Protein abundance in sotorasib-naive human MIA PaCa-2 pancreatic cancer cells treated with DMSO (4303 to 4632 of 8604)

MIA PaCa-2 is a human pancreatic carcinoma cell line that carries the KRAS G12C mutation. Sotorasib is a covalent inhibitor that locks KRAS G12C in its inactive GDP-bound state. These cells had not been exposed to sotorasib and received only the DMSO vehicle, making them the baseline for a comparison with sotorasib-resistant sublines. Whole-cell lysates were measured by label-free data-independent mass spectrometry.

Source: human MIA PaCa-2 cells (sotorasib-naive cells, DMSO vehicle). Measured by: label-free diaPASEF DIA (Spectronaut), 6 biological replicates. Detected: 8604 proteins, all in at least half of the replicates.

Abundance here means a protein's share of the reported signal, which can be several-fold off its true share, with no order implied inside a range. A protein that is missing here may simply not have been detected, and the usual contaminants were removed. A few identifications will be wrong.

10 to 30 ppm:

| gene name | protein id | description |
| --- | --- | --- |
| ACADS | P16219 | Short-chain specific acyl-CoA dehydrogenase, mitochondrial |
| ACTR1B | P42025 | Beta-centractin |
| ADD1 | P35611 | Alpha-adducin |
| ADSS1 | Q8N142 | Adenylosuccinate synthetase isozyme 1 |
| AFF4 | Q9UHB7 | AF4/FMR2 family member 4 |
| AGPAT1 | Q99943 | 1-acyl-sn-glycerol-3-phosphate acyltransferase alpha |
| ALAS1 | P13196 | 5-aminolevulinate synthase, non-specific, mitochondrial |
| ANAPC10 | Q9UM13 | Anaphase-promoting complex subunit 10 |
| ANGEL2 | Q5VTE6 | Protein angel homolog 2 |
| ANKH | Q9HCJ1 | Mineralization regulator ANKH |
| ANO6 | Q4KMQ2 | Anoctamin-6 |
| AP1G2 | O75843 | AP-1 complex subunit gamma-like 2 |
| APIP | Q96GX9 | Methylthioribulose-1-phosphate dehydratase |
| ARFIP2 | P53365 | Arfaptin-2 |
| ARHGAP18 | Q8N392 | Rho GTPase-activating protein 18 |
| ARHGAP35 | Q9NRY4 | Rho GTPase-activating protein 35 |
| ASAP1 | Q9ULH1 | Arf-GAP with SH3 domain, ANK repeat and PH domain-containing protein 1 |
| ATAD2 | Q6PL18 | ATPase family AAA domain-containing protein 2 |
| ATG13 | O75143 | Autophagy-related protein 13 |
| ATOX1 | O00244 | Copper transport protein ATOX1 |
| AUH | Q13825 | Methylglutaconyl-CoA hydratase, mitochondrial |
| B3GALT6 | Q96L58 | Beta-1,3-galactosyltransferase 6 |
| BAIAP2L1 | Q9UHR4 | BAR/IMD domain-containing adapter protein 2-like 1 |
| BLOC1S2 | Q6QNY1 | Biogenesis of lysosome-related organelles complex 1 subunit 2 |
| BOD1L1 | H0Y9Y2 | Biorientation of chromosomes in cell division 1 like 1 |
| BOLA3 | Q53S33 | BolA-like protein 3 |
| C6orf120 | Q7Z4R8 | UPF0669 protein C6orf120 |
| C6orf136 | Q5SQH8 | Uncharacterized protein C6orf136 |
| CACUL1 | Q86Y37 | CDK2-associated and cullin domain-containing protein 1 |
| CALB2 | P22676 | Calretinin |
| CAMK2G | A0A2Q3DQE3 | calcium/calmodulin-dependent protein kinase |
| CAP2 | P40123 | Adenylyl cyclase-associated protein 2 |
| CARHSP1 | Q9Y2V2 | Calcium-regulated heat-stable protein 1 |
| CAVIN2 | O95810 | Caveolae-associated protein 2 |
| CC2D1A | Q6P1N0 | Coiled-coil and C2 domain-containing protein 1A |
| CCDC120 | Q96HB5 | Coiled-coil domain-containing protein 120 |
| CCDC22 | O60826 | Coiled-coil domain-containing protein 22 |
| CCDC25 | Q86WR0 | Coiled-coil domain-containing protein 25 |
| CDC42EP4 | Q9H3Q1 | Cdc42 effector protein 4 |
| CDCA7L | Q96GN5 | Cell division cycle-associated 7-like protein |
| CDKN2AIPNL | Q96HQ2 | CDKN2AIP N-terminal-like protein |
| CENPA | P49450 | Histone H3-like centromeric protein A |
| CERS5 | Q8N5B7 | Ceramide synthase 5 |
| CHCHD4 | Q8N4Q1 | Mitochondrial intermembrane space import and assembly protein 40 |
| CHD9 | Q3L8U1 | Chromodomain-helicase-DNA-binding protein 9 |
| CHEK1 | O14757 | Serine/threonine-protein kinase Chk1 |
| CHEK2 | O96017 | Serine/threonine-protein kinase Chk2 |
| CHKA | P35790 | Choline kinase alpha |
| CHM | P24386 | Rab proteins geranylgeranyltransferase component A 1 |
| CHMP6 | Q96FZ7 | Charged multivesicular body protein 6 |
| CHPF2 | Q9P2E5 | Chondroitin sulfate glucuronyltransferase |
| CHTF18 | A0A0D9SF58 | Chromosome transmission fidelity factor 18 |
| CHUK | O15111 | Inhibitor of nuclear factor kappa-B kinase subunit alpha |
| CIAO2B | Q9Y3D0 | Cytosolic iron-sulfur assembly component 2B |
| CLCN3 | P51790 | H(+)/Cl(-) exchange transporter 3 |
| CLK3 | P49761 | Dual specificity protein kinase CLK3 |
| CMC2 | Q9NRP2 | COX assembly mitochondrial protein 2 homolog |
| CNN3 | Q15417 | Calponin-3 |
| CNOT7 | Q9UIV1 | CCR4-NOT transcription complex subunit 7 |
| COG1 | Q8WTW3 | Conserved oligomeric Golgi complex subunit 1 |
| COG7 | P83436 | Conserved oligomeric Golgi complex subunit 7 |
| COL5A2 | P05997 | Collagen alpha-2(V) chain |
| COMMD1 | Q8N668 | COMM domain-containing protein 1 |
| COMMD2 | Q86X83 | COMM domain-containing protein 2 |
| COPRS | Q9NQ92 | Coordinator of PRMT5 and differentiation stimulator |
| COQ10B | Q9H8M1 | Coenzyme Q-binding protein COQ10 homolog B, mitochondrial |
| CSNK1E | P49674 | Casein kinase I isoform epsilon |
| CTDSPL2 | Q05D32 | CTD small phosphatase-like protein 2 |
| CUX1 | P39880 | Homeobox protein cut-like 1 |
| CYBC1 | Q9BQA9 | Cytochrome b-245 chaperone 1 |
| DCAF6 | Q58WW2 | DDB1- and CUL4-associated factor 6 |
| DCK | P27707 | Deoxycytidine kinase |
| DCTN5 | Q9BTE1 | Dynactin subunit 5 |
| DDA1 | Q9BW61 | DET1- and DDB1-associated protein 1 |
| DDX19B | Q9UMR2 | ATP-dependent RNA helicase DDX19B |
| DNAJB12 | Q9NXW2 | DnaJ homolog subfamily B member 12 |
| DOHH | Q9BU89 | Deoxyhypusine hydroxylase |
| DTNB | O60941 | Dystrobrevin beta |
| EEF2K | O00418 | Eukaryotic elongation factor 2 kinase |
| EFL1 | Q7Z2Z2 | Elongation factor-like GTPase 1 |
| EI24 | O14681 | Etoposide-induced protein 2.4 homolog |
| ELOA | Q14241 | Elongin-A |
| EMC10 | Q5UCC4 | ER membrane protein complex subunit 10 |
| ENDOD1 | O94919 | Endonuclease domain-containing 1 protein |
| ENTPD6 | O75354 | Ectonucleoside triphosphate diphosphohydrolase 6 |
| EXOC3 | O60645 | Exocyst complex component 3 |
| FADS1 | O60427 | Acyl-CoA (8-3)-desaturase |
| FADS2 | O95864 | Acyl-CoA 6-desaturase |
| FAH | P16930 | Fumarylacetoacetase |
| FAM114A2 | Q9NRY5 | Protein FAM114A2 |
| FAM3A | P98173 | Protein FAM3A |
| FBXO28 | Q9NVF7 | F-box only protein 28 |
| FGD4 | F8VWL3 | FYVE, RhoGEF and PH domain containing 4 |
| FKBP11 | Q9NYL4 | Peptidyl-prolyl cis-trans isomerase FKBP11 |
| FKRP | Q9H9S5 | Ribitol 5-phosphate transferase FKRP |
| FLCN | Q8NFG4 | Folliculin |
| FNDC3A | Q9Y2H6 | Fibronectin type-III domain-containing protein 3A |
| FUCA1 | P04066 | Tissue alpha-L-fucosidase |
| FUT8 | Q9BYC5 | Alpha-(1,6)-fucosyltransferase |
| GALNT1 | Q10472 | Polypeptide N-acetylgalactosaminyltransferase 1 |
| GAN | Q9H2C0 | Gigaxonin |
| GCFC2 | P16383 | Intron Large complex component GCFC2 |
| GEMIN2 | O14893 | Gem-associated protein 2 |
| GHDC | Q8N2G8 | GH3 domain-containing protein |
| GLT8D1 | Q68CQ7 | Glycosyltransferase 8 domain-containing protein 1 |
| GOLIM4 | O00461 | Golgi integral membrane protein 4 |
| GOLM1 | Q8NBJ4 | Golgi membrane protein 1 |
| GOSR1 | O95249 | Golgi SNAP receptor complex member 1 |
| GPALPP1 | Q8IXQ4 | GPALPP motifs-containing protein 1 |
| GPR108 | Q9NPR9 | Protein GPR108 |
| GRIPAP1 | Q4V328 | GRIP1-associated protein 1 |
| GSDMD | P57764 | Gasdermin-D |
| GTF2E1 | P29083 | General transcription factor IIE subunit 1 |
| GUF1 | Q8N442 | Translation factor GUF1, mitochondrial |
| HDAC6 | Q9UBN7 | Protein deacetylase HDAC6 |
| HDHD2 | Q9H0R4 | Haloacid dehalogenase-like hydrolase domain-containing protein 2 |
| HJURP | Q8NCD3 | Holliday junction recognition protein |
| HSPA2 | P54652 | Heat shock-related 70 kDa protein 2 |
| IAH1 | Q2TAA2 | Isoamyl acetate-hydrolyzing esterase 1 homolog |
| IBA57 | Q5T440 | Iron-sulfur cluster assembly factor IBA57, mitochondrial |
| IFIT5 | Q13325 | Interferon-induced protein with tetratricopeptide repeats 5 |
| IGF1R | P08069 | Insulin-like growth factor 1 receptor |
| INO80 | Q9ULG1 | Chromatin-remodeling ATPase INO80 |
| INTS12 | Q96CB8 | Integrator complex subunit 12 |
| INTS14 | Q96SY0 | Integrator complex subunit 14 |
| INTS8 | Q75QN2 | Integrator complex subunit 8 |
| ISCU | Q9H1K1 | Iron-sulfur cluster assembly enzyme ISCU |
| ITGA6 | P23229 | Integrin alpha-6 |
| ITM2C | Q9NQX7 | Integral membrane protein 2C |
| ITPRID2 | P28290 | Protein ITPRID2 |
| KAT8 | Q9H7Z6 | Histone acetyltransferase KAT8 |
| KATNA1 | O75449 | Katanin p60 ATPase-containing subunit A1 |
| KATNB1 | Q9BVA0 | Katanin p80 WD40 repeat-containing subunit B1 |
| KCMF1 | Q9P0J7 | E3 ubiquitin-protein ligase KCMF1 |
| KCTD9 | Q7L273 | BTB/POZ domain-containing protein KCTD9 |
| KDELR2 | P33947 | ER lumen protein-retaining receptor 2 |
| KGD4 | P82909 | Alpha-ketoglutarate dehydrogenase component 4 |
| KIF1A | Q12756 | Kinesin-like protein KIF1A |
| KLF16 | Q9BXK1 | Krueppel-like factor 16 |
| KTI12 | Q96EK9 | Protein KTI12 homolog |
| LANCL2 | Q9NS86 | LanC-like protein 2 |
| LDAH | B5MDU6 | Lipid droplet-associated hydrolase |
| LETMD1 | Q6P1Q0 | LETM1 domain-containing protein 1 |
| LNPK | Q9C0E8 | Endoplasmic reticulum junction formation protein lunapark |
| LSR | Q86X29 | Lipolysis-stimulated lipoprotein receptor |
| LZTFL1 | Q9NQ48 | Leucine zipper transcription factor-like protein 1 |
| MAEA | Q7L5Y9 | E3 ubiquitin-protein transferase MAEA |
| MAP3K4 | Q9Y6R4 | Mitogen-activated protein kinase kinase kinase 4 |
| MARCKS | P29966 | Myristoylated alanine-rich C-kinase substrate |
| MARK2 | E7ETY4 | non-specific serine/threonine protein kinase |
| MB21D2 | Q8IYB1 | Nucleotidyltransferase MB21D2 |
| MBD4 | O95243 | Methyl-CpG-binding domain protein 4 |
| MED15 | Q96RN5 | Mediator of RNA polymerase II transcription subunit 15 |
| MED18 | Q9BUE0 | Mediator of RNA polymerase II transcription subunit 18 |
| MICOS10 | Q5TGZ0 | MICOS complex subunit MIC10 |
| MIOS | Q9NXC5 | GATOR2 complex protein MIOS |
| MIS18A | Q9NYP9 | Protein Mis18-alpha |
| MISP | Q8IVT2 | Mitotic interactor and substrate of PLK1 |
| MKRN2 | Q9H000 | E3 ubiquitin-protein ligase makorin-2 |
| MLLT1 | Q03111 | Protein ENL |
| MOCS3 | O95396 | Adenylyltransferase and sulfurtransferase MOCS3 |
| MPP1 | Q00013 | 55 kDa erythrocyte membrane protein |
| MRPS14 | O60783 | Small ribosomal subunit protein uS14m |
| MRPS21 | P82921 | Small ribosomal subunit protein bS21m |
| MSL1 | Q68DK7 | Male-specific lethal 1 homolog |
| MTHFSD | Q2M296 | Methenyltetrahydrofolate synthase domain-containing protein |
| MUC13 | Q9H3R2 | Mucin-13 |
| MYCBP | Q99417 | c-Myc-binding protein |
| MYO10 | Q9HD67 | Unconventional myosin-X |
| MYO1E | Q12965 | Unconventional myosin-Ie |
| MYO6 | A0A1Y0BRN3 | Unconventional myosin-VI |
| MYO9B | Q13459 | Unconventional myosin-IXb |
| MZT2B | Q6NZ67 | Mitotic-spindle organizing protein 2B |
| NAA16 | Q6N069 | N-alpha-acetyltransferase 16, NatA auxiliary subunit |
| NAA40 | Q86UY6 | N-alpha-acetyltransferase 40 |
| NANP | Q8TBE9 | N-acylneuraminate-9-phosphatase |
| NBEAL2 | Q6ZNJ1 | Neurobeachin-like protein 2 |
| NDUFB7 | P17568 | NADH dehydrogenase [ubiquinone] 1 beta subcomplex subunit 7 |
| NEMP1 | O14524 | Nuclear envelope integral membrane protein 1 |
| NEPRO | Q6NW34 | Nucleolus and neural progenitor protein |
| NEU1 | Q99519 | Sialidase-1 |
| NGLY1 | Q96IV0 | Peptide-N(4)-(N-acetyl-beta-glucosaminyl)asparagine amidase |
| NMT2 | O60551 | Glycylpeptide N-tetradecanoyltransferase 2 |
| NSD3 | Q9BZ95 | Histone-lysine N-methyltransferase NSD3 |
| NSMCE4A | Q9NXX6 | Non-structural maintenance of chromosomes element 4 homolog A |
| NUFIP1 | Q9UHK0 | FMR1-interacting protein NUFIP1 |
| NUS1 | Q96E22 | Dehydrodolichyl diphosphate synthase complex subunit NUS1 |
| NUSAP1 | Q9BXS6 | Nucleolar and spindle-associated protein 1 |
| OTC | P00480 | Ornithine transcarbamylase, mitochondrial |
| PANK2 | Q9BZ23 | Pantothenate kinase 2, mitochondrial |
| PARG | Q86W56 | Poly(ADP-ribose) glycohydrolase |
| PAWR | Q96IZ0 | PRKC apoptosis WT1 regulator protein |
| PAXX | Q9BUH6 | Protein PAXX |
| PDCL | Q13371 | Phosducin-like protein |
| PDSS2 | Q86YH6 | All trans-polyprenyl-diphosphate synthase PDSS2 |
| PEX1 | O43933 | Peroxisomal ATPase PEX1 |
| PEX6 | Q13608 | Peroxisomal ATPase PEX6 |
| PFKFB2 | O60825 | 6-phosphofructo-2-kinase/fructose-2,6-bisphosphatase 2 |
| PFKFB3 | Q5VX20 | 6-phosphofructo-2-kinase/fructose-2,6-biphosphatase 3 |
| PGS1 | Q32NB8 | CDP-diacylglycerol--glycerol-3-phosphate 3-phosphatidyltransferase, mitochondrial |
| PHF3 | Q92576 | PHD finger protein 3 |
| PHLDA2 | Q53GA4 | Pleckstrin homology-like domain family A member 2 |
| PI4KA | P42356 | Phosphatidylinositol 4-kinase alpha |
| PIEZO1 | Q92508 | Piezo-type mechanosensitive ion channel component 1 |
| PIGG | Q5H8A4 | GPI ethanolamine phosphate transferase 2, catalytic subunit |
| PISD | Q9UG56 | Phosphatidylserine decarboxylase proenzyme, mitochondrial |
| PLXNA1 | Q9UIW2 | Plexin-A1 |
| PML | P29590 | Protein PML |
| PNISR | Q8TF01 | Arginine/serine-rich protein PNISR |
| PNPO | Q9NVS9 | Pyridoxine-5'-phosphate oxidase |
| POLR2L | P62875 | DNA-directed RNA polymerases I, II, and III subunit RPABC5 |
| POLR3F | A0A8V8TLI4 | DNA-directed RNA polymerase III subunit RPC6 |
| PPHLN1 | Q8NEY8 | Periphilin-1 |
| PRR3 | P79522 | Proline-rich protein 3 |
| PSMB8 | P28062 | Proteasome subunit beta type-8 |
| PTEN | P60484 | Phosphatidylinositol 3,4,5-trisphosphate 3-phosphatase and dual-specificity protein phosphatase PTEN |
| PTPN6 | P29350 | Tyrosine-protein phosphatase non-receptor type 6 |
| PTPRJ | Q12913 | Receptor-type tyrosine-protein phosphatase eta |
| PUM2 | Q8TB72 | Pumilio homolog 2 |
| QKI | Q96PU8 | KH domain-containing RNA-binding protein QKI |
| R3HDM1 | Q15032 | R3H domain-containing protein 1 |
| RAB29 | O14966 | Ras-related protein Rab-7L1 |
| RABAC1 | Q9UI14 | Prenylated Rab acceptor protein 1 |
| RABGGTA | Q92696 | Geranylgeranyl transferase type-2 subunit alpha |
| RAD51 | Q06609 | DNA repair protein RAD51 homolog 1 |
| RAP1A | P62834 | Ras-related protein Rap-1A |
| RAP2C | Q9Y3L5 | Ras-related protein Rap-2c |
| RARRES1 | P49788 | Retinoic acid receptor responder protein 1 |
| RFFL | Q8WZ73 | E3 ubiquitin-protein ligase rififylin |
| RIMOC1 | A6NDU8 | RAB7A-interacting MON1-CCZ1 complex subunit 1 |
| RING1 | Q06587 | E3 ubiquitin-protein ligase RING1 |
| RP9 | Q8TA86 | Retinitis pigmentosa 9 protein |
| RPS6KB2 | Q9UBS0 | Ribosomal protein S6 kinase beta-2 |
| RPUSD2 | Q8IZ73 | Pseudouridylate synthase RPUSD2 |
| RPUSD3 | Q6P087 | Mitochondrial mRNA pseudouridine synthase RPUSD3 |
| RSBN1 | Q5VWQ0 | Lysine-specific demethylase 9 |
| RSPRY1 | Q96DX4 | RING finger and SPRY domain-containing protein 1 |
| RSRC1 | Q96IZ7 | Serine/Arginine-related protein 53 |
| RUSC1 | Q9BVN2 | AP-4 complex accessory subunit RUSC1 |
| SAC3D1 | F8WC89 | SAC3 domain containing 1 |
| SAMD4B | Q5PRF9 | Protein Smaug homolog 2 |
| SAP130 | Q9H0E3 | Histone deacetylase complex subunit SAP130 |
| SCPEP1 | Q9HB40 | Retinoid-inducible serine carboxypeptidase |
| SELENOF | O60613 | Selenoprotein F |
| SEMA3A | Q14563 | Semaphorin-3A |
| SETD2 | Q9BYW2 | Histone-lysine N-methyltransferase SETD2 |
| SGO2 | Q562F6 | Shugoshin 2 |
| SHCBP1 | Q8NEM2 | SHC SH2 domain-binding protein 1 |
| SI | P14410 | Sucrase-isomaltase, intestinal |
| SIRT3 | Q9NTG7 | NAD-dependent protein deacetylase sirtuin-3, mitochondrial |
| SKI | P12755 | Ski oncogene |
| SLAIN2 | Q9P270 | SLAIN motif-containing protein 2 |
| SLC12A7 | Q9Y666 | Solute carrier family 12 member 7 |
| SLC17A5 | Q9NRA2 | Sialin |
| SLC20A2 | Q08357 | Sodium-dependent phosphate transporter 2 |
| SLC25A33 | Q9BSK2 | Solute carrier family 25 member 33 |
| SLC35A2 | P78381 | UDP-galactose translocator |
| SLC35F6 | Q8N357 | Solute carrier family 35 member F6 |
| SLC37A3 | Q8NCC5 | Sugar phosphate exchanger 3 |
| SLC37A4 | O43826 | Glucose-6-phosphate exchanger SLC37A4 |
| SLC39A3 | F5H385 | Solute carrier family 39 member 3 |
| SLC39A7 | Q92504 | Zinc transporter SLC39A7 |
| SMIM26 | A0A096LP01 | Small integral membrane protein 26 |
| SMYD4 | Q8IYR2 | Protein-lysine N-methyltransferase SMYD4 |
| SNF8 | Q96H20 | Vacuolar-sorting protein SNF8 |
| SNRNP27 | Q8WVK2 | U4/U6.U5 small nuclear ribonucleoprotein 27 kDa protein |
| SPNS1 | Q9H2V7 | Protein spinster homolog 1 |
| SRGN | P10124 | Serglycin |
| SSH3 | Q8TE77 | Protein phosphatase Slingshot homolog 3 |
| STAMBP | O95630 | STAM-binding protein |
| STAT5A | P42229 | Signal transducer and activator of transcription 5A |
| STK38 | Q15208 | Serine/threonine-protein kinase 38 |
| STK38L | Q9Y2H1 | Serine/threonine-protein kinase 38-like |
| STX10 | O60499 | Syntaxin-10 |
| STX17 | P56962 | Syntaxin-17 |
| SURF2 | Q15527 | Surfeit locus protein 2 |
| SYNM | O15061 | Synemin |
| TADA1 | Q96BN2 | Transcriptional adapter 1 |
| TAF1 | P21675 | Transcription initiation factor TFIID subunit 1 |
| TAF4 | O00268 | Transcription initiation factor TFIID subunit 4 |
| TAF6L | Q9Y6J9 | TAF6-like RNA polymerase II p300/CBP-associated factor-associated factor 65 kDa subunit 6L |
| TAF8 | Q7Z7C8 | Transcription initiation factor TFIID subunit 8 |
| TAF9B | Q9HBM6 | Transcription initiation factor TFIID subunit 9B |
| TANC1 | Q9C0D5 | Protein TANC1 |
| TAOK3 | Q9H2K8 | Serine/threonine-protein kinase TAO3 |
| TAX1BP1 | Q86VP1 | Tax1-binding protein 1 |
| TDRKH | Q9Y2W6 | Tudor and KH domain-containing protein |
| TEAD1 | P28347 | Transcriptional enhancer factor TEF-1 |
| TES | Q9UGI8 | Testin |
| TIMM9 | Q9Y5J7 | Mitochondrial import inner membrane translocase subunit Tim9 |
| TM7SF3 | Q9NS93 | Transmembrane 7 superfamily member 3 |
| TMA7 | Q9Y2S6 | Translation machinery-associated protein 7 |
| TMEM192 | Q8IY95 | Transmembrane protein 192 |
| TMEM87B | Q96K49 | Transmembrane protein 87B |
| TNFRSF10B | O14763 | Tumor necrosis factor receptor superfamily member 10B |
| TOM1L1 | O75674 | TOM1-like protein 1 |
| TONSL | Q96HA7 | Tonsoku-like protein |
| TPMT | P51580 | Thiopurine S-methyltransferase |
| TSPAN31 | Q12999 | Tetraspanin-31 |
| TSR2 | Q969E8 | Pre-rRNA-processing protein TSR2 homolog |
| TTC19 | Q6DKK2 | Tetratricopeptide repeat protein 19, mitochondrial |
| TUBGCP4 | Q9UGJ1 | Gamma-tubulin complex component 4 |
| TWNK | Q96RR1 | Twinkle mtDNA helicase |
| TXNL4A | P83876 | Thioredoxin-like protein 4A |
| TXNRD2 | Q9NNW7 | Thioredoxin reductase 2, mitochondrial |
| TYSND1 | Q2T9J0 | Peroxisomal leader peptide-processing protease |
| TYW1 | Q9NV66 | S-adenosyl-L-methionine-dependent tRNA 4-demethylwyosine synthase TYW1 |
| UBE2E3 | Q969T4 | Ubiquitin-conjugating enzyme E2 E3 |
| UBE2H | P62256 | Ubiquitin-conjugating enzyme E2 H |
| UBE4B | O95155 | Ubiquitin conjugation factor E4 B |
| UBP1 | Q9NZI7 | Upstream-binding protein 1 |
| UEVLD | Q8IX04 | Ubiquitin-conjugating enzyme E2 variant 3 |
| UGCG | Q16739 | Ceramide glucosyltransferase |
| UNC119B | A6NIH7 | Protein unc-119 homolog B |
| UNC93B1 | Q9H1C4 | Protein unc-93 homolog B1 |
| UPF3B | Q9BZI7 | Regulator of nonsense transcripts 3B |
| URGCP | Q8TCY9 | Up-regulator of cell proliferation |
| USP28 | Q96RU2 | Ubiquitin carboxyl-terminal hydrolase 28 |
| VTI1A | Q96AJ9 | Vesicle transport through interaction with t-SNAREs homolog 1A |
| WDR13 | Q9H1Z4 | WD repeat-containing protein 13 |
| WDR48 | Q8TAF3 | WD repeat-containing protein 48 |
| WDR73 | Q6P4I2 | Integrator complex assembly factor WDR73 |
| XIAP | P98170 | E3 ubiquitin-protein ligase XIAP |
| ZC3H7A | Q8IWR0 | Zinc finger CCCH domain-containing protein 7A |
| ZCCHC9 | Q8N567 | Zinc finger CCHC domain-containing protein 9 |
| ZDHHC5 | Q9C0B5 | Palmitoyltransferase ZDHHC5 |
| ZFP91 | Q96JP5 | E3 ubiquitin-protein ligase ZFP91 |
| ZMYM1 | Q5SVZ6 | Zinc finger MYM-type protein 1 |
| ZNF622 | Q969S3 | Cytoplasmic 60S subunit biogenesis factor ZNF622 |
| ZNF830 | Q96NB3 | Zinc finger protein 830 |